TG 16:1_16:1_18:2

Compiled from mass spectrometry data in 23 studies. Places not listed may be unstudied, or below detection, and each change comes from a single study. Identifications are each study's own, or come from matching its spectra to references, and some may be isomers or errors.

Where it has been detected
  liver (Mus musculus): 4 studies
  ear skin (Mus musculus): 2 studies
  Angus cells (Canis lupus familiaris): 1 study
  CMT27 cells (Canis lupus familiaris): 1 study
  OSA8 cells (Canis lupus familiaris): 1 study
  Tyler1 cells (Canis lupus familiaris): 1 study
  head (Drosophila melanogaster): 1 study
  HEK293 cells (Homo sapiens): 1 study
  22Rv1 cells (Homo sapiens): 1 study
  bone (Homo sapiens): 1 study
  HCT116 spheroids (Homo sapiens): 1 study
  HT-29 spheroids (Homo sapiens): 1 study
  MIA PaCa-2 cells (Homo sapiens): 1 study
  blood plasma (Homo sapiens): 1 study
  adipocyte spheroids (Homo sapiens): 1 study
  brown adipose tissue (Mus musculus): 1 study
  skeletal muscle (Mus musculus): 1 study
  blood serum (Mus musculus): 1 study
  adipose tissue (Mus musculus): 1 study
  inguinal adipose tissue (Mus musculus): 1 study
  perigonadal adipose tissue (Mus musculus): 1 study
  liver tumor (Mus musculus): 1 study
  pancreatic tumor cancer cells (Mus musculus): 1 study
  perigonadal white adipose tissue (Mus musculus): 1 study
  brain (Mus musculus): 1 study
  blood serum (Rattus norvegicus): 1 study
  blood plasma (Rattus norvegicus): 1 study
  gastrocnemius muscle (Rattus norvegicus): 1 study
  heart (Rattus norvegicus): 1 study
  kidney (Rattus norvegicus): 1 study
  lung (Rattus norvegicus): 1 study
  liver (Rattus norvegicus): 1 study

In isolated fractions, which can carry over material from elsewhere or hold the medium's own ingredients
  blood plasma, lipoprotein fractions (Mus musculus): 1 study

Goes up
  cerulenin (IC50, 48 h) vs control, in human HCT 116 colorectal cancer spheroids: 1.5× (n=5)
  3 days after induction of differentiation vs preadipocytes, in primary human subcutaneous white preadipocytes expanded in culture and differentiated into adipocytes: 16× (n=3)

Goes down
  deoxycholic acid in drinking water vs plain water, both on chow diet, in serum of adult male C57BL/6 mice: 2× (n=11)
  high-fat diet vs chow diet, both with plain water, in serum of adult male C57BL/6 mice: 2.6× (n=11)
  Spade vs wild type at 10 weeks, in ear skin of mice at 10 weeks of age: 3.4× (n=3)
  8 weeks of endurance training vs sedentary control, in heart of adult male F344 rats: 1.7× (n=5)
  romidepsin vs untreated, in human Huh7 hepatocellular carcinoma cells: 3.4× (n=4)